Homo sapiens CPVL (Probable serine carboxypeptidase CPVL) (entries 1 to 210 of 630)

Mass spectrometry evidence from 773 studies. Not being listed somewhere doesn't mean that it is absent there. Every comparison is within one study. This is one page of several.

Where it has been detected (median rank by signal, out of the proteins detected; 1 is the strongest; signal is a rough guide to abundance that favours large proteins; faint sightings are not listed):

• iPSC-derived microglia  no. 92 of 4800 (4 studies, 54 to 900)
• patient-derived glioblastoma cells  no. 100 of 4100 (1 study)
• iPSC-derived macrophages  no. 140 of 4500 (4 studies, 68 to 1100)
• stem cell-derived islets  no. 210 of 4700 (1 study)
• hESC-derived organoids  no. 340 of 7200 (1 study)
• induced hepatocytes  no. 370 of 5900 (1 study)
• circulating osteoprogenitor cells  no. 290 of 2900 (1 study)
• macrophages  no. 380 of 3600 (2 studies, 330 to 440)
• hepatocyte-like cells  no. 370 of 3300 (1 study)
• microglia  no. 580 of 7200 (1 study)
• choroid plexus organoids  no. 560 of 6300 (1 study)
• C3A cells  no. 440 of 3400 (1 study)
• seminal plasma  no. 220 of 780 (1 study)
• thyroid  no. 350 of 1900 (3 studies, 330 to 840)
• semen  no. 280 of 1300 (2 studies, 240 to 320)
• cardiac organoids  no. 580 of 5200 (2 studies, 560 to 610)
• pelvis bone marrow  no. 600 of 5500 (1 study)
• retinal pigment epithelium  no. 680 of 7100 (1 study)
• urine  no. 280 of 1100 (11 studies, middle half 170 to 360)
• thyroid gland  no. 550 of 4000 (3 studies, 510 to 630)
• monocyte-derived dendritic cells  no. 410 of 2100 (1 study)
• intermediate monocytes  no. 570 of 4100 (1 study)
• HepAD38 cells  no. 610 of 4400 (1 study)
• iPSC-derived cardioids  no. 620 of 4600 (1 study)
• pelvis  no. 710 of 5400 (1 study)
• HepG2 cells  no. 750 of 6000 (20 studies, middle half 520 to 1200)
• hepatic progenitor cells  no. 560 of 3400 (1 study)
• vertebra  no. 750 of 5700 (1 study)
• Ewing sarcoma cells  no. 860 of 7300 (1 study)
• vitreous humor  no. 250 of 610 (2 studies)
• metastatic tumor  no. 470 of 2100 (1 study)
• thoracic aorta  no. 880 of 6800 (1 study)
• brainstem organoids  no. 590 of 3000 (1 study)
• iPSC-derived podocytes  no. 660 of 3400 (1 study)
• ACH-3P cells  no. 580 of 2600 (1 study)
• monocyte-derived macrophages  no. 750 of 4300 (9 studies, middle half 400 to 1300)
• monocytes (Homo sapiens with Zika virus)  no. 620 of 2800 (1 study)
• lymph node  no. 520 of 2000 (1 study)
• jejunal enteroids  no. 960 of 6700 (1 study)
• acute myeloid leukemia cells  no. 780 of 4300 (1 study)
• AML cells  no. 880 of 5400 (2 studies, 430 to 1300)
• cerebrospinal fluid  no. 360 of 870 (19 studies, middle half 330 to 430)
• UPMD2 cells  no. 680 of 3200 (1 study)
• neural progenitor cells  no. 1000 of 7300 (3 studies, 830 to 3200)
• enteroids  no. 970 of 6300 (1 study)
• intestine  no. 620 of 2600 (1 study)
• kidney cortex  no. 840 of 4600 (2 studies, 620 to 1000)
• iPSC-derived cardiomyocytes  no. 850 of 4600 (8 studies, middle half 640 to 1100)
• kidney  no. 700 of 3100 (8 studies, middle half 520 to 990)
• aqueous humor  no. 360 of 780 (5 studies, 320 to 530)
• skull bone marrow  no. 850 of 4300 (1 study)
• monocytes  no. 700 of 2900 (4 studies, 350 to 1800)
• monocyte-derived mature dendritic cells (Homo sapiens with Human alphaherpesvirus 2)  no. 810 of 3900 (1 study)
• ReN-derived astrocytes  no. 660 of 2300 (1 study)
• 2102Ep cells  no. 780 of 3200 (1 study)
• pancreatic duct-like organoids  no. 900 of 4200 (1 study)
• NT2-D1 cells  no. 970 of 4800 (1 study)
• Ewing sarcoma xenograft tumors (Homo sapiens with Mus musculus)  no. 1100 of 5600 (1 study)
• monocyte-derived mature dendritic cells (Homo sapiens with Human alphaherpesvirus 1)  no. 900 of 3900 (1 study)
• CaOV3 cells  no. 1000 of 5000 (1 study)
• epidermis  no. 720 of 2400 (2 studies, 690 to 760)
• monocyte-derived mature dendritic cells  no. 920 of 3900 (1 study)
• mature monocyte-derived dendritic cells (Homo sapiens with human herpesvirus 2)  no. 910 of 3800 (1 study)
• sperm  no. 760 of 2600 (9 studies, middle half 490 to 1300)
• Caco-2 cells  no. 1100 of 5200 (5 studies, 730 to 2200)
• dermis  no. 760 of 2500 (2 studies, 310 to 1200)
• skull  no. 1000 of 4200 (2 studies, 940 to 1100)
• Flp-In T-REx 293 cells  no. 1400 of 8300 (1 study)
• HEL cells  no. 1100 of 5500 (1 study)
• AML blasts  no. 1200 of 5800 (2 studies, 320 to 2000)
• peripheral blood leukocytes  no. 990 of 4100 (1 study)
• iPSC-derived neurons  no. 1300 of 6800 (6 studies, 1000 to 3200)
• rectal cancer  no. 1000 of 4000 (1 study)
• iPSC-derived midbrain progenitor cells  no. 1300 of 6700 (1 study)
• bone marrow  no. 1000 of 3800 (2 studies, 770 to 1200)
• trophectoderm-like cells  no. 1500 of 8600 (1 study)
• LGG275 astrocytoma cells  no. 1200 of 5300 (1 study)
• bone marrow reticulocytes  no. 680 of 1700 (1 study)
• induced pluripotent stem cells  no. 1400 of 7300 (18 studies, middle half 1000 to 1800)
• lung adenocarcinoma  no. 1100 of 4800 (2 studies, 570 to 1700)
• LPS141 cells  no. 1300 of 6600 (1 study)
• A673 cells  no. 1300 of 5900 (2 studies, 1000 to 1500)
• interventricular septum  no. 1200 of 5400 (1 study)
• HEK293 cells  no. 1300 of 6000 (44 studies, middle half 1000 to 1600)
• OMM2.5 cells  no. 980 of 3400 (1 study)
• feces  no. 420 of 610 (1 study)
• Flp-In 293 cells  no. 1500 of 7700 (1 study)
• carotid atherosclerotic plaque  no. 1100 of 4400 (1 study)
• vertebra bone marrow  no. 1300 of 5400 (1 study)
• GSC456 glioblastoma stem cells  no. 1400 of 7000 (1 study)
• H1299 cells  no. 1500 of 7300 (3 studies, 890 to 1600)
• iPSC-derived midbrain dopaminergic neurons  no. 1400 of 6800 (2 studies)
• embryonic stem cells  no. 1500 of 7100 (6 studies, 760 to 3500)
• heart left ventricle  no. 1300 of 5500 (3 studies, 970 to 1900)
• Calu-3 cells  no. 1500 of 7400 (2 studies, 1500 to 1600)
• imBMEP-A cells  no. 1100 of 3500 (1 study)
• AGS cells  no. 1300 of 5300 (3 studies, 1100 to 2400)
• HEK293 Flp-In cells  no. 1700 of 8400 (1 study)
• lung  no. 1000 of 3400 (7 studies, 850 to 2000)
• ileum  no. 1100 of 3500 (1 study)
• 92-1 cells  no. 1000 of 2900 (1 study)
• T-ALL cells  no. 1600 of 7500 (1 study)
• trophoblast stem cells  no. 1400 of 5200 (2 studies, 930 to 1800)
• intestinal epithelial cell monolayers  no. 1400 of 5500 (1 study)
• Calu-3 cells (Homo sapiens with Severe acute respiratory syndrome coronavirus 2)  no. 1600 of 7400 (4 studies, 770 to 3000)
• vertebral bone marrow  no. 530 of 760 (1 study)
• NIH:OVCAR-3 cells  no. 1300 of 4900 (1 study)
• glioblastoma tumor  no. 1100 of 3100 (1 study)
• Huh7 cells (Homo sapiens with SARS coronavirus)  no. 1500 of 6500 (1 study)
• jejunal mucosa  no. 1500 of 6400 (1 study)
• HSC-6 cells  no. 1100 of 3200 (1 study)
• KYSE-270 cells  no. 1800 of 8300 (1 study)
• T-REx-293 cells  no. 1600 of 7100 (2 studies)
• mature monocyte-derived dendritic cells (Homo sapiens with human herpesvirus 1)  no. 1200 of 3800 (1 study)
• mature monocyte-derived dendritic cells  no. 1200 of 3800 (1 study)
• iPSC-derived astrocytes  no. 1600 of 6800 (3 studies, 1600 to 1700)
• stem cell-derived cerebral organoids  no. 1500 of 5600 (1 study)
• meninges  no. 1100 of 3100 (1 study)
• bronchoalveolar lavage fluid  no. 1100 of 3200 (2 studies, 620 to 1600)
• QBI-293 cells  no. 1600 of 7000 (1 study)
• HAP1 cells  no. 1700 of 7000 (12 studies, middle half 1400 to 2100)
• myocardium  no. 1100 of 2800 (1 study)
• VL-17A cells  no. 1600 of 6100 (1 study)
• SW1463 cells  no. 1900 of 8600 (1 study)
• SU.86.86 cells  no. 1800 of 7900 (1 study)
• embryoid bodies  no. 1700 of 7200 (1 study)
• urinary bladder  no. 1400 of 4600 (1 study)
• BeWo b30 cells  no. 1300 of 4000 (1 study)
• WM239A cells  no. 1700 of 7200 (1 study)
• exocrine pancreas  no. 1500 of 5800 (2 studies, 1300 to 1800)
• THP-1 macrophages  no. 1500 of 5500 (5 studies, 1000 to 3100)
• liver metastasis  no. 1700 of 7000 (1 study)
• iPSC-derived myoblasts  no. 1600 of 5700 (1 study)
• stem cell-derived cardiomyocyte aggregates  no. 1300 of 4000 (1 study)
• induced neurons  no. 1600 of 5900 (5 studies, 660 to 3600)
• SET-2 cells  no. 1600 of 5900 (1 study)
• neural stem cells  no. 1900 of 8400 (2 studies, 1600 to 2200)
• glioblastoma  no. 1900 of 8300 (2 studies, 620 to 3200)
• Huh7 cells (Homo sapiens with Dengue virus)  no. 890 of 1800 (1 study)
• intestinal organoid monolayers (Homo sapiens with microbial community)  no. 1700 of 6300 (1 study)
• skin  no. 1300 of 3700 (7 studies, 350 to 1700)
• iPS cells  no. 1300 of 3800 (4 studies, 1100 to 2500)
• MO3.13 cells  no. 1000 of 2400 (2 studies, 990 to 1100)
• HEL92.1.7 cells  no. 1600 of 5800 (1 study)
• MEL202 R625G-DEG cells  no. 1900 of 7900 (1 study)
• pancreatic tumor  no. 1500 of 5100 (4 studies, 1400 to 1700)
• intervertebral disc (Homo sapiens with Mycobacterium tuberculosis)  no. 800 of 1400 (1 study)
• pancreatic stroma  no. 960 of 2000 (1 study)
• heart  no. 1200 of 3100 (4 studies, 1000 to 1700)
• leukemic stem/progenitor cells  no. 1900 of 7800 (1 study)
• bile duct  no. 1500 of 4600 (1 study)
• ascending colon  no. 1000 of 2300 (1 study)
• sonicate fluid  no. 1200 of 2700 (1 study)
• iPSC-derived cardiomyocyte differentiation culture  no. 1500 of 4400 (1 study)
• TT cells  no. 2000 of 8100 (1 study)
• peripheral blood mononuclear cells  no. 1700 of 6100 (4 studies, 1000 to 2000)
• cerebral organoids  no. 1700 of 5700 (8 studies, middle half 1300 to 2100)
• colon mucosa  no. 1400 of 4200 (3 studies, 1300 to 1600)
• mobilized peripheral blood CD34+ cells  no. 2000 of 8300 (1 study)
• melanoma  no. 1900 of 7300 (3 studies, 870 to 2000)
• cardiac microtissue  no. 1300 of 3300 (1 study)
• mature scar  no. 850 of 1400 (1 study)
• UMRC-2 cells  no. 1100 of 2400 (1 study)
• peripheral blood AML blasts  no. 1700 of 5500 (1 study)
• ovarian tumor  no. 2000 of 7300 (3 studies, 1600 to 3300)
• tubulointerstitium  no. 830 of 1300 (1 study)
• K029A cells  no. 1900 of 6600 (1 study)
• ovarian carcinoma  no. 1600 of 4400 (1 study)
• cervical squamous cell carcinoma cells  no. 1900 of 6300 (1 study)
• KM12C cells  no. 1900 of 6800 (1 study)
• OVCAR-3 cells  no. 2200 of 8700 (2 studies, 2000 to 2400)
• MNT-1 cells  no. 1800 of 5800 (2 studies, 1100 to 2500)
• white matter  no. 1400 of 3600 (1 study)
• NB1 cells  no. 2200 of 8300 (2 studies, 1700 to 2600)
• kidney tubules  no. 1700 of 5000 (1 study)
• SK-BR-3 cells  no. 1800 of 5600 (3 studies, 750 to 2500)
• bone marrow plasma cells  no. 1700 of 4900 (2 studies, 1600 to 1800)
• HEK293A cells  no. 1600 of 4400 (1 study)
• oral squamous cell carcinoma  no. 1600 of 4600 (1 study)
• intervertebral disc  no. 900 of 1400 (1 study)
• MEG-01 cells  no. 2100 of 7300 (2 studies, 860 to 3300)
• fibroblastic foci  no. 1100 of 2000 (2 studies, 820 to 1400)
• left ventricle myocardium  no. 1300 of 2700 (2 studies, 1100 to 1500)
• NT2 cells  no. 1900 of 6100 (2 studies, 1400 to 2500)
• adrenal gland  no. 1900 of 6300 (3 studies, 1600 to 2500)
• neural stem cell spheroids  no. 1300 of 2600 (1 study)
• subcutaneous adipose tissue  no. 1700 of 4800 (2 studies, 1400 to 2000)
• liver  no. 1700 of 4800 (16 studies, middle half 1600 to 2000)
• RMG-1 cells  no. 1200 of 2500 (1 study)
• LUHMES cells  no. 1700 of 4700 (2 studies, 1400 to 2000)
• amniotic fluid  no. 1000 of 1700 (2 studies, 980 to 1100)
• left ventricle  no. 1800 of 5000 (5 studies, 1300 to 2900)
• CD34+ bone marrow cells  no. 1600 of 4100 (1 study)
• metastatic pancreatic ductal adenocarcinoma tumor  no. 2100 of 7000 (1 study)
• pancreas  no. 2000 of 6400 (3 studies, 1100 to 3700)
• peripheral blood leukemia cells  no. 1900 of 5600 (3 studies, 1400 to 2000)
• colon  no. 1700 of 4400 (5 studies, 720 to 2700)
• thrombus  no. 1200 of 2300 (1 study)
• AsPC-1 cells  no. 1600 of 4000 (3 studies, 1600 to 2200)
• mural thrombus  no. 1100 of 1700 (1 study)
• kidney tubulointerstitium  no. 2100 of 6800 (1 study)
• tumor-associated macrophages  no. 1800 of 4700 (2 studies, 1300 to 2200)
• RPTEC/TERT1 cells  no. 1400 of 2700 (1 study)
• lung tumor  no. 1800 of 4700 (5 studies, 1400 to 2400)
• gingival crevicular fluid (Homo sapiens with microbial community)  no. 1300 of 2500 (1 study)
• diffuse intrinsic pontine glioma cells  no. 1300 of 2600 (1 study)
• lung alveoli  no. 1100 of 1700 (1 study)
• Jurkat cells  no. 2300 of 7500 (9 studies, middle half 2100 to 3400)
• breast tumor  no. 1500 of 3200 (5 studies, 700 to 2500)
• olfactory mucosa  no. 1500 of 3300 (1 study)